# Lipids of mouse feces (wild-type C57BL/6J, negative ion mode) (1 to 201 of 403)

Feces from young adult male wild-type C57BL/6J mice were extracted with methanol and chloroform and profiled by reversed-phase LC-MS/MS in negative ion mode, with annotation in MS-DIAL. Fecal lipids mix unabsorbed dietary fat, bile acids and the membrane lipids of gut bacteria.

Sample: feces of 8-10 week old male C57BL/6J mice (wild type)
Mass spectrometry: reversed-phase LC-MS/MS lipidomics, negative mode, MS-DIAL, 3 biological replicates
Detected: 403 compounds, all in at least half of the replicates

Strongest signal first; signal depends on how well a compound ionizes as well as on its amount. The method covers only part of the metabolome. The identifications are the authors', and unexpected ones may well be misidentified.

1. FA 18:1
2. FA 18:0
3. FA 16:0
4. FA 18:2
5. FA 24:0
6. FA 20:1
7. FA 22:1
8. FA 22:0
9. FA 24:1
10. FA 20:4
11. FA 20:2
12. FA 20:3
13. Cholesterol sulfate
14. FA 22:4
15. FA 22:6
16. FA 20:0
17. Cer 17:0;O2/17:0;O/15:0
18. FA 26:0
19. PE 15:0_15:0
20. Cer 18:0;O2/16:0;O
21. Cer-AP t18:0/24:0+O
22. FA 17:0
23. FA 22:5
24. PE 15:0_16:0
25. Cer 18:0;O2/17:0;O
26. PI-Cer 21:0;O2/14:0
27. beta-Muricholic acid
28. FA 23:0
29. FA 20:5
30. Cer 18:0;O2/17:0;O/15:0
31. Cer-NP t18:0/24:0
32. HexCer 18:0;O3/24:0;O
33. FA 18:3
34. Cer 17:0;O2/16:0;O/15:0
35. FA 16:1
36. PE 14:0_15:0
37. FA 36:1
38. FA 21:0
39. Cer 18:1;O2/16:0
40. FA 25:0
41. FA 19:0
42. FAHFA 3:0/24:1
43. FA 32:0
44. FAHFA 3:0/22:0
45. Cer 17:0;O2/16:0;O
46. FA 15:0
47. LPE 18:0
48. FAHFA 3:0/25:0
49. Hyodeoxycholic acid
50. FA 26:1
51. Cer 18:0;O3/25:0;O
52. Cer 18:0;O3/23:0;O
53. Cer 18:1;O2/24:1
54. NAAGS 15:0/17:0
55. PG 22:6_22:6
56. Cer 18:0;O3/24:1;O
57. HexCer 34:0;O3
58. FA 30:1
59. FA 28:0
60. FAHFA 5:0/24:1
61. FAHFA 3:0/26:0
62. FAHFA 4:0/26:0
63. Cer 18:0;O3/22:0
64. Cer 18:1;O2/16:0;O
65. Cer-AP t18:1/26:0+O
66. Cer-AP t18:1/24:0+O
67. Cer 20:0;O3/24:0;O
68. Cer 18:0;O3/22:0;O
69. Cer 18:0;O3/16:0;O
70. Cer 18:0;O3/26:0
71. Cer 18:0;O3/26:0;O
72. HexCer 18:0;O3/22:0;O
73. LPC 16:0
74. 7-Ketolithocholic acid
75. HexCer 18:0;O3/24:1;O
76. HexCer 18:0;O3/23:0;O
77. PE 15:0_18:2
78. LPE O-18:1
79. Cer 18:0;O3/23:0
80. FAHFA 18:1/18:1
81. LPE 16:0
82. FA 17:1
83. LPC 18:0
84. PE 15:0_18:1
85. Cer 18:0;O3/25:0
86. FA 22:3
87. FA 34:0
88. Cer 17:1;O2/26:0
89. FA 38:1
90. PE 16:0_18:2
91. FA 19:1
92. FA 28:1
93. Cer 18:0;O3/24:1
94. PG O-18:2/16:0
95. Cer 17:0;O2/16:0;O/14:0
96. Cer-AP t18:1/25:0+O
97. FA 31:0
98. FAHFA 26:2/17:1
99. alpha-Tocopherol
100. DLCL 18:2_18:2
101. PG 16:0_18:1
102. LPE 15:0
103. FAHFA 16:0/18:1
104. Cer 17:0;O2/26:0
105. NAAG 15:0/16:0
106. PI-Cer 22:0;O2/14:0
107. HexCer 18:0;O3/16:0;O
108. HexCer 20:0;O3/24:0;O
109. PE 15:0_17:0
110. Taurohyocholic acid
111. PE 16:0_18:1
112. PG 15:0_15:0
113. Cer 18:0;O2/16:0
114. FA 24:6
115. NAAG 15:0/17:0
116. FA 24:2
117. FA 22:2
118. AHexSIS 16:0
119. MGDG O-18:2_16:0
120. Cer 18:1;O2/22:0;O
121. Cer 18:1;O2/18:0
122. Cer-NP t18:1/24:0
123. FAHFA 18:2/18:1
124. LPE O-20:0
125. SL m17:0/16:0
126. LPI 18:0
127. Cer 17:1;O2/26:0;O
128. PG 18:2_22:6
129. SM 26:4;O2
130. PC 16:0_18:2
131. FA 27:0
132. LPS 18:0
133. SL m17:0/16:1+O
134. LPE O-20:1
135. Cer 18:0;O2/18:0;O/15:0
136. FA 33:0
137. PE 13:0_15:0
138. FAHFA 4:0/24:2
139. PG 18:0_18:1
140. HexCer 20:0;O3/23:0;O
141. PS 33:2
142. FA 21:1
143. MGDG O-16:1_15:0
144. HexCer 17:0;O2/25:0
145. HexCer 18:0;O3/20:0;O
146. MGDG 14:0_18:1
147. FAHFA 5:0/26:0
148. LPE O-18:0
149. FA 13:0
150. PE 15:0_20:4
151. Cer 44:1;O3
152. FA 40:1
153. Cer 18:1;O2/18:1
154. LPE O-18:2
155. PC 16:0_18:1
156. HexCer 16:1;O2/18:0
157. FA 29:0
158. PG O-18:1/18:1
159. Cer 18:1;O2/26:0;O
160. MGDG O-18:1_15:0
161. SM 34:1;O2
162. PE 15:0_20:5
163. PG 15:0_16:0
164. LPG 16:0
165. PE 14:0_18:1
166. FAHFA 3:0/20:0
167. LPE O-16:1
168. PG 18:1_18:1
169. PG 16:0_16:0
170. FA 24:5
171. PE 17:1_17:1
172. Cer 18:0;O3/20:0;O
173. Cer 19:0;O2/17:0;O
174. LPC 18:1
175. PG 16:0_18:2
176. LPI 16:0
177. PE O-16:1/18:1
178. Cer 18:2;O2/24:1
179. PE 18:0_22:6
180. HexCer 41:0;O3
181. FA 18:4
182. DGDG 16:0_18:1
183. PE 16:0_20:4
184. LPC 24:1
185. CL 18:1_18:1
186. FA 36:0
187. HexCer 16:0;O2/24:0
188. PG 16:0_19:1
189. LPG 18:1
190. PI 38:6
191. PI-Cer 32:0;O3
192. AHexCAS 16:0
193. Cer-AP t18:1/22:0+O
194. FA 28:4
195. MGDG O-16:1_16:0
196. MGDG O-18:2/18:0
197. Cer 18:1;O2/14:0
198. Cer 18:0;O2/18:0
199. FAHFA 4:0/26:1
200. PE 14:0_18:2
201. Cer 18:1;O2/22:1

Many of the lipids are typical of gut bacteria, especially Bacteroidetes. These include odd-chain phosphatidylethanolamines such as PE 15:0_15:0, phosphoinositol ceramides (PI-Cer), sulfonolipids and N-acyl glycine or serine lipids. Mouse-type bile acids such as beta-muricholic and hyodeoxycholic acid are detected, and plant galactolipids (MGDG, DGDG) point to the chow.